**MOB4 (MOB-like protein phocein), Sus scrofa**

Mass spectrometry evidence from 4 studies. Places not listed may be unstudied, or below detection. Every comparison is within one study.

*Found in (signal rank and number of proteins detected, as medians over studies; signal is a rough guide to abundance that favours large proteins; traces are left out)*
  pancreatic ductal organoids  #1500 of 8300 (1 study)
  peripheral blood mononuclear cells  #1400 of 2800 (1 study)
  pancreas  #2400 of 6900 (1 study)
  pituitary gland  #2900 of 6400 (1 study)